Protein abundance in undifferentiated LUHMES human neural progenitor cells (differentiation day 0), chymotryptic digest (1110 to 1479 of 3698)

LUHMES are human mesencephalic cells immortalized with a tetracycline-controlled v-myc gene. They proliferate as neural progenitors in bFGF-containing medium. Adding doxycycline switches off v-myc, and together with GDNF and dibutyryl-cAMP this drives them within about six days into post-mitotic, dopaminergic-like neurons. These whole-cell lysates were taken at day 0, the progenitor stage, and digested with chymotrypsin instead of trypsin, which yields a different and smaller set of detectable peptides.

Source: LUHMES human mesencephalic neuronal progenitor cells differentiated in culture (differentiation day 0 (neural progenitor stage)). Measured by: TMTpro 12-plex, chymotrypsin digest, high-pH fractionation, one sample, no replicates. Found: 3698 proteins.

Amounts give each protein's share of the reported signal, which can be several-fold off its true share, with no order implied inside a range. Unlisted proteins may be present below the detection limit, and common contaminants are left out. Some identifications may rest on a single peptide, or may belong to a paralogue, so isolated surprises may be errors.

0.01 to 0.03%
ACO1 (Cytoplasmic aconitate hydratase)
ACTBL2 (Beta-actin-like protein 2)
ADD1 (Alpha-adducin)
ADI1 (Acireductone dioxygenase)
ADPRHL1 (Inactive ADP-ribosyltransferase ARH2)
ADSS2 (Adenylosuccinate synthetase isozyme 2)
AFDN (Afadin)
AGAP3 (Arf-GAP with GTPase, ANK repeat and PH domain-containing protein 3)
AGK (Acylglycerol kinase, mitochondrial)
AHCYL1 (S-adenosylhomocysteine hydrolase-like protein 1)
AP2A2 (AP-2 complex subunit alpha-2)
AP2B1 (AP-2 complex subunit beta)
AQR (RNA helicase aquarius)
ARL3 (ADP-ribosylation factor-like protein 3)
ARL6IP5 (PRA1 family protein 3)
ATL2 (Atlastin-2)
ATP5MG (ATP synthase F(0) complex subunit g, mitochondrial)
ATP6V0D1 (V-type proton ATPase subunit d 1)
ATPAF1 (ATP synthase mitochondrial F1 complex assembly factor 1)
ATXN10 (Ataxin-10)
ATXN7L3B (Ataxin-7-like protein 3B)
BAG6 (Large proline-rich protein BAG6)
BMS1 (Ribosome biogenesis protein BMS1 homolog)
CARS1 (Cysteine--tRNA ligase, cytoplasmic)
CDC5L (Cell division cycle 5-like protein)
CEBPZ (CCAAT/enhancer-binding protein zeta)
CHLSN (Protein cholesin)
CIRBP (Cold-inducible RNA-binding protein)
CKAP4 (Cytoskeleton-associated protein 4)
CKM (Creatine kinase M-type)
CKMT1A (Creatine kinase U-type, mitochondrial)
CMBL (Carboxymethylenebutenolidase homolog)
CMPK1 (UMP-CMP kinase)
COPG2 (Coatomer subunit gamma-2)
COQ8A (Atypical kinase COQ8A, mitochondrial)
CORO1B (Coronin-1B)
CORO7 (Coronin-7)
COX6A1 (Cytochrome c oxidase subunit 6A1, mitochondrial)
COX7A2 (Cytochrome c oxidase subunit 7A2, mitochondrial)
COX7B (Cytochrome c oxidase subunit 7B, mitochondrial)
CPNE1 (Copine-1)
CPVL (Probable serine carboxypeptidase CPVL)
CRK (Adapter molecule crk)
CRKL (Crk-like protein)
CSNK2B (Casein kinase II subunit beta)
CTCF (Transcriptional repressor CTCF)
CTNNB1 (Catenin beta-1)
CTNND1 (Catenin delta-1)
CTRB1 (Chymotrypsinogen B)
CUL1 (Cullin-1)
CUL3 (Cullin-3)
CUL4A (Cullin-4A)
CUL4B (Cullin-4B)
CWC15 (Spliceosome-associated protein CWC15 homolog)
CYCS (Cytochrome c)
DBNL (Drebrin-like protein)
DCX (Neuronal migration protein doublecortin)
DDX24 (ATP-dependent RNA helicase DDX24)
DDX54 (ATP-dependent RNA helicase DDX54)
DENR (Density-regulated protein)
DHCR7 (7-dehydrocholesterol reductase)
DIABLO (Diablo IAP-binding mitochondrial protein)
DMXL1 (DmX-like protein 1)
DNAJA2 (DnaJ homolog subfamily A member 2)
DNAJC2 (DnaJ homolog subfamily C member 2)
DNM1L (Dynamin-1-like protein)
DRG1 (Developmentally-regulated GTP-binding protein 1)
DYNC1LI2 (Cytoplasmic dynein 1 light intermediate chain 2)
EBF3 (Transcription factor COE3)
ECH1 (Delta(3,5)-Delta(2,4)-dienoyl-CoA isomerase, mitochondrial)
EEA1 (Early endosome antigen 1)
EIF2S2 (Eukaryotic translation initiation factor 2 subunit 2)
ELOC (Elongin-C)
ELP1 (Elongator complex protein 1)
EMC1 (ER membrane protein complex subunit 1)
EML4 (Echinoderm microtubule-associated protein-like 4)
ENO3 (Beta-enolase)
ENOPH1 (Enolase-phosphatase E1)
EPHX1 (Epoxide hydrolase 1)
ERGIC1 (Endoplasmic reticulum-Golgi intermediate compartment protein 1)
ESYT1 (Extended synaptotagmin-1)
EXOSC5 (Exosome complex component RRP46)
EXOSC6 (Exosome complex component MTR3)
EXOSC8 (Exosome complex component RRP43)
FAM98A (Protein FAM98A)
FAM98B (Protein FAM98B)
FKBP10 (Peptidyl-prolyl cis-trans isomerase FKBP10)
FKBP8 (Peptidyl-prolyl cis-trans isomerase FKBP8)
FTSJ3 (pre-rRNA 2'-O-ribose RNA methyltransferase FTSJ3)
FUBP3 (Far upstream element-binding protein 3)
FXR1 (RNA-binding protein FXR1)
GADD45GIP1 (Large ribosomal subunit protein mL64)
GATM (Glycine amidinotransferase, mitochondrial)
GIGYF2 (GRB10-interacting GYF protein 2)
GNAI3 (Guanine nucleotide-binding protein G(i) subunit alpha-3)
GNAS (Guanine nucleotide-binding protein G(s) subunit alpha isoforms XLas)
GNL2 (Nucleolar GTP-binding protein 2)
GPD2 (Glycerol-3-phosphate dehydrogenase, mitochondrial)
GPX1 (Glutathione peroxidase 1)
GRHPR (Glyoxylate reductase/hydroxypyruvate reductase)
GTF3C1 (General transcription factor 3C polypeptide 1)
GTF3C4 (General transcription factor 3C polypeptide 4)
H3-7 (Histone H3-7)
HADH (Hydroxyacyl-coenzyme A dehydrogenase, mitochondrial)
HEATR1 (HEAT repeat-containing protein 1)
HIBCH (3-hydroxyisobutyryl-CoA hydrolase, mitochondrial)
HINT2 (Adenosine 5'-monophosphoramidase HINT2)
HK2 (Hexokinase-2)
HNRNPH2 (Heterogeneous nuclear ribonucleoprotein H2)
HP1BP3 (Heterochromatin protein 1-binding protein 3)
HSD17B12 (Very-long-chain 3-oxoacyl-CoA reductase)
HSPA4L (Heat shock 70 kDa protein 4L)
HSPBP1 (Hsp70-binding protein 1)
IGF2R (Cation-independent mannose-6-phosphate receptor)
IK (Protein Red)
INTS3 (Integrator complex subunit 3)
IST1 (IST1 homolog)
ISYNA1 (Inositol-3-phosphate synthase 1)
IVD (Isovaleryl-CoA dehydrogenase, mitochondrial)
JAM3 (Junctional adhesion molecule C)
KIF5C (Kinesin heavy chain isoform 5C)
KIFBP (KIF-binding protein)
KPNA3 (Importin subunit alpha-4)
KPNA6 (Importin subunit alpha-7)
KRAS (GTPase KRas)
KTN1 (Kinectin)
KYAT3 (Kynurenine--oxoglutarate transaminase 3)
LAMP2 (Lysosome-associated membrane glycoprotein 2)
LAMTOR1 (Ragulator complex protein LAMTOR1)
LAMTOR4 (Ragulator complex protein LAMTOR4)
LARP7 (La-related protein 7)
LAS1L (Ribosomal biogenesis protein LAS1L)
LETM1 (Mitochondrial proton/calcium exchanger protein)
LIG3 (DNA ligase 3)
LIMA1 (LIM domain and actin-binding protein 1)
LIMD2 (LIM domain-containing protein 2)
LMAN2 (Vesicular integral-membrane protein VIP36)
LPCAT1 (Lysophosphatidylcholine acyltransferase 1)
LRRC47 (Leucine-rich repeat-containing protein 47)
LSM12 (Protein LSM12)
LSM4 (U6 snRNA-associated Sm-like protein LSm4)
LSS (Lanosterol synthase)
LUC7L3 (Luc7-like protein 3)
MACROH2A2 (Core histone macro-H2A.2)
MAP1A (Microtubule-associated protein 1A)
MAP1LC3B (Microtubule-associated protein 1 light chain 3 beta)
MAP1S (Microtubule-associated protein 1S)
MAP4 (Microtubule-associated protein 4)
MAP4K4 (Mitogen-activated protein kinase kinase kinase kinase 4)
MAPRE1 (Microtubule-associated protein RP/EB family member 1)
MESD (LRP chaperone MESD)
METAP1 (Methionine aminopeptidase 1)
MGST1 (Microsomal glutathione S-transferase 1)
MIPEP (Mitochondrial intermediate peptidase)
MKI67 (Proliferation marker protein Ki-67)
MLEC (Malectin)
MOB1A (MOB kinase activator 1A)
MRE11 (Double-strand break repair protein MRE11)
MRPL12 (Large ribosomal subunit protein bL12m)
MRPL19 (Large ribosomal subunit protein bL19m)
MRPL24 (Large ribosomal subunit protein uL24m)
MRPL27 (Large ribosomal subunit protein bL27m)
MRPL30 (Large ribosomal subunit protein uL30m)
MRPL37 (Large ribosomal subunit protein mL37)
MRPL38 (Large ribosomal subunit protein mL38)
MRPL41 (Large ribosomal subunit protein mL41)
MRPL43 (Large ribosomal subunit protein mL43)
MRPS25 (Small ribosomal subunit protein mS25)
MRPS30 (Large ribosomal subunit protein mL65)
MRPS35 (Small ribosomal subunit protein mS35)
MSI2 (RNA-binding protein Musashi homolog 2)
MT-CO1 (Cytochrome c oxidase subunit 1)
MT-CO2 (Cytochrome c oxidase subunit 2)
MTCH2 (Mitochondrial carrier homolog 2)
MYG1 (MYG1 exonuclease)
MYH14 (Myosin-14)
NAA10 (N-alpha-acetyltransferase 10)
NAA50 (N-alpha-acetyltransferase 50)
NAP1L4 (Nucleosome assembly protein 1-like 4)
NCAM1 (Neural cell adhesion molecule 1)
NCAPD2 (Condensin complex subunit 1)
NCAPG (Condensin complex subunit 3)
NCOA5 (Nuclear receptor coactivator 5)
NDUFA10 (NADH dehydrogenase [ubiquinone] 1 alpha subcomplex subunit 10, mitochondrial)
NDUFA13 (NADH dehydrogenase [ubiquinone] 1 alpha subcomplex subunit 13)
NDUFC2 (NADH dehydrogenase [ubiquinone] 1 subunit C2)
NDUFS5 (NADH dehydrogenase [ubiquinone] iron-sulfur protein 5)
NHERF1 (Na(+)/H(+) exchange regulatory cofactor NHE-RF1)
NIFK (MKI67 FHA domain-interacting nucleolar phosphoprotein)
NIT2 (Omega-amidase NIT2)
NOC4L (Nucleolar complex protein 4 homolog)
NOL11 (Nucleolar protein 11)
NOL6 (Nucleolar protein 6)
NOP10 (H/ACA ribonucleoprotein complex subunit 3)
NOP16 (Nucleolar protein 16)
NOSIP (Nitric oxide synthase-interacting protein)
NQO1 (NAD(P)H dehydrogenase [quinone] 1)
NSF (Vesicle-fusing ATPase)
NSFL1C (NSFL1 cofactor p47)
NT5DC2 (5'-nucleotidase domain-containing protein 2)
NUDCD2 (NudC domain-containing protein 2)
NUP107 (Nuclear pore complex protein Nup107)
NUP133 (Nuclear pore complex protein Nup133)
NUP155 (Nuclear pore complex protein Nup155)
NUP160 (Nuclear pore complex protein Nup160)
NUP205 (Nuclear pore complex protein Nup205)
NUP37 (Nucleoporin Nup37)
NUP54 (Nucleoporin p54)
OCIAD1 (OCIA domain-containing protein 1)
OGA (Protein O-GlcNAcase)
OPA1 (Dynamin-like GTPase OPA1, mitochondrial)
P4HA1 (Prolyl 4-hydroxylase subunit alpha-1)
PACSIN2 (Protein kinase C and casein kinase substrate in neurons protein 2)
PAK1IP1 (p21-activated protein kinase-interacting protein 1)
PAPSS1 (Bifunctional 3'-phosphoadenosine 5'-phosphosulfate synthase 1)
PCMT1 (Protein-L-isoaspartate(D-aspartate) O-methyltransferase)
PDCD10 (Programmed cell death protein 10)
PDCD6 (Programmed cell death protein 6)
PDE12 (2',5'-phosphodiesterase 12)
PDS5A (Sister chromatid cohesion protein PDS5 homolog A)
PELP1 (Proline-, glutamic acid- and leucine-rich protein 1)
PGAM5 (Serine/threonine-protein phosphatase PGAM5, mitochondrial)
PGLS (6-phosphogluconolactonase)
PIN4 (Peptidyl-prolyl cis-trans isomerase NIMA-interacting 4)
PLAA (Phospholipase A-2-activating protein)
PLBD2 (Putative phospholipase B-like 2)
PLEC (Plectin)
PMM2 (Phosphomannomutase 2)
PNP (Purine nucleoside phosphorylase)
POLR1C (DNA-directed RNA polymerases I and III subunit RPAC1)
POLR1E (DNA-directed RNA polymerase I subunit RPA49)
POLR2A (DNA-directed RNA polymerase II subunit RPB1)
POLR2E (DNA-directed RNA polymerases I, II, and III subunit RPABC1)
POLR2H (DNA-directed RNA polymerases I, II, and III subunit RPABC3)
POR (NADPH--cytochrome P450 reductase)
PPAN (Suppressor of SWI4 1 homolog)
PPIG (Peptidyl-prolyl cis-trans isomerase G)
PPIH (Peptidyl-prolyl cis-trans isomerase H)
PPP1CC (Serine/threonine-protein phosphatase PP1-gamma catalytic subunit)
PPP1R8 (Nuclear inhibitor of protein phosphatase 1)
PPP2CA (Serine/threonine-protein phosphatase 2A catalytic subunit alpha isoform)
PPP4C (Serine/threonine-protein phosphatase 4 catalytic subunit)
PPP4R2 (Serine/threonine-protein phosphatase 4 regulatory subunit 2)
PPP4R3A (Serine/threonine-protein phosphatase 4 regulatory subunit 3A)
PRDX5 (Peroxiredoxin-5, mitochondrial)
PRKAR1A (cAMP-dependent protein kinase type I-alpha regulatory subunit)
PRRC2C (Protein PRRC2C)
PRXL2A (Peroxiredoxin-like 2A)
PSMC5 (26S proteasome regulatory subunit 8)
PSME1 (Proteasome activator complex subunit 1)
PSME2 (Proteasome activator complex subunit 2)
PSME3IP1 (PSME3-interacting protein)
PTBP2 (Polypyrimidine tract-binding protein 2)
PTCD3 (Small ribosomal subunit protein mS39)
PYM1 (Partner of Y14 and mago)
RAB18 (Ras-related protein Rab-18)
RAB2A (Ras-related protein Rab-2A)
RAD50 (DNA repair protein RAD50)
RALA (Ras-related protein Ral-A)
RAP1GDS1 (Rap1 GTPase-GDP dissociation stimulator 1)
RBBP7 (Histone-binding protein RBBP7)
RBM12 (RNA-binding protein 12)
RBM39 (RNA-binding protein 39)
RBM42 (RNA-binding protein 42)
RNF20 (E3 ubiquitin-protein ligase BRE1A)
RNMT (mRNA cap guanine-N(7) methyltransferase)
RNPEP (Aminopeptidase B)
RPAP3 (RNA polymerase II-associated protein 3)
RPL36 (Large ribosomal subunit protein eL36)
RPL37 (Large ribosomal subunit protein eL37)
RPL7L1 (Ribosomal protein uL30-like)
RPRD1A (Regulation of nuclear pre-mRNA domain-containing protein 1A)
RPS15A (Small ribosomal subunit protein uS8)
RPS17 (Small ribosomal subunit protein eS17)
RRBP1 (Ribosome-binding protein 1)
RRP15 (RRP15-like protein)
RRP1B (Ribosomal RNA processing protein 1 homolog B)
RRP7A (Ribosomal RNA-processing protein 7 homolog A)
RRS1 (Ribosome biogenesis regulatory protein homolog)
SACM1L (Phosphatidylinositol-3-phosphatase SAC1)
SBDS (Ribosome maturation protein SBDS)
SCAF4 (SR-related and CTD-associated factor 4)
SCCPDH (Saccharopine dehydrogenase-like oxidoreductase)
SCD (Stearoyl-CoA desaturase)
SEC11A (Signal peptidase complex catalytic subunit SEC11A)
SEC61A1 (Protein transport protein Sec61 subunit alpha isoform 1)
SEPTIN2 (Septin-2)
SF1 (Splicing factor 1)
SFXN1 (Sideroflexin-1)
SH3BGRL (Adapter SH3BGRL)
SIGMAR1 (Sigma non-opioid intracellular receptor 1)
SLC25A4 (ADP/ATP translocase 1)
SLC7A5 (Large neutral amino acids transporter small subunit 1)
SLIRP (SRA stem-loop-interacting RNA-binding protein, mitochondrial)
SMARCC2 (SWI/SNF complex subunit SMARCC2)
SMARCE1 (SWI/SNF-related matrix-associated actin-dependent regulator of chromatin subfamily E member 1)
SMNDC1 (Survival of motor neuron-related-splicing factor 30)
SMS (Spermine synthase)
SNRPD1 (Small nuclear ribonucleoprotein Sm D1)
SNRPD3 (Small nuclear ribonucleoprotein Sm D3)
SNTG2 (Gamma-2-syntrophin)
SPCS2 (Signal peptidase complex subunit 2)
SSBP3 (Single-stranded DNA-binding protein 3)
STK39 (STE20/SPS1-related proline-alanine-rich protein kinase)
STX7 (Syntaxin-7)
SUCLA2 (Succinate--CoA ligase [ADP-forming] subunit beta, mitochondrial)
SUCLG2 (Succinate--CoA ligase [GDP-forming] subunit beta, mitochondrial)
SUGP2 (SURP and G-patch domain-containing protein 2)
SUMO1 (Small ubiquitin-related modifier 1)
SUMO3 (Small ubiquitin-related modifier 3)
SUPT5H (Transcription elongation factor SPT5)
TAX1BP3 (Tax1-binding protein 3)
TBRG4 (FAST kinase domain-containing protein 4)
TFCP2 (Alpha-globin transcription factor CP2)
THUMPD1 (THUMP domain-containing protein 1)
THYN1 (Thymocyte nuclear protein 1)
TIMM17B (Mitochondrial import inner membrane translocase subunit Tim17-B)
TIPRL (TIP41-like protein)
TMEM70 (Transmembrane protein 70, mitochondrial)
TMEM97 (Sigma intracellular receptor 2)
TPD52L2 (Tumor protein D54)
TRIR (Telomerase RNA component interacting RNase)
TUBA1C (Tubulin alpha-1C chain)
TXLNA (Alpha-taxilin)
TXNDC12 (Thioredoxin domain-containing protein 12)
UAP1 (UDP-N-acetylhexosamine pyrophosphorylase)
UBA6 (Ubiquitin-like modifier-activating enzyme 6)
UBE2K (Ubiquitin-conjugating enzyme E2 K)
UBE2M (NEDD8-conjugating enzyme Ubc12)
UBL5 (Ubiquitin-like protein 5)
UBXN1 (UBX domain-containing protein 1)
UCHL3 (Ubiquitin carboxyl-terminal hydrolase isozyme L3)
UCHL5 (Ubiquitin carboxyl-terminal hydrolase isozyme L5)
UFD1 (Ubiquitin recognition factor in ER-associated degradation protein 1)
UQCRB (Cytochrome b-c1 complex subunit 7)
UROD (Uroporphyrinogen decarboxylase)
USP39 (Ubiquitin carboxyl-terminal hydrolase 39)
UTP18 (U3 small nucleolar RNA-associated protein 18 homolog)
VAMP3 (Vesicle-associated membrane protein 3)
VAPA (Vesicle-associated membrane protein-associated protein A)
VPS26A (Vacuolar protein sorting-associated protein 26A)
VPS29 (Vacuolar protein sorting-associated protein 29)
WDR36 (WD repeat-containing protein 36)
WDR43 (WD repeat-containing protein 43)
XAB2 (Pre-mRNA-splicing factor SYF1)
XPNPEP1 (Xaa-Pro aminopeptidase 1)
XPO7 (Exportin-7)
XPOT (Exportin-T)
YARS2 (Tyrosine--tRNA ligase, mitochondrial)
YTHDC1 (YTH domain-containing protein 1)
ZPR1 (Zinc finger protein ZPR1)

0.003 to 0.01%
ADNP (Activity-dependent neuroprotector homeobox protein)
AK4 (Adenylate kinase 4, mitochondrial)
AKAP8L (A-kinase anchor protein 8-like)
CDK9 (Cyclin-dependent kinase 9)
CHMP5 (Charged multivesicular body protein 5)
CNOT1 (CCR4-NOT transcription complex subunit 1)
COPS8 (COP9 signalosome complex subunit 8)
FOXK2 (Forkhead box protein K2)
HIGD2A (HIG1 domain family member 2A, mitochondrial)
LAMTOR2 (Ragulator complex protein LAMTOR2)
MMAB (Corrinoid adenosyltransferase MMAB)
MRPS28 (Small ribosomal subunit protein bS1m)
MYRIP (Rab effector MyRIP)
OAT (Ornithine aminotransferase, mitochondrial)
PCNP (PEST proteolytic signal-containing nuclear protein)
RBM17 (Splicing factor 45)
SMARCAD1 (SWI/SNF-related matrix-associated actin-dependent regulator of chromatin subfamily A containing DEAD/H box 1)
TUBG1 (Tubulin gamma-1 chain)
USO1 (General vesicular transport factor p115)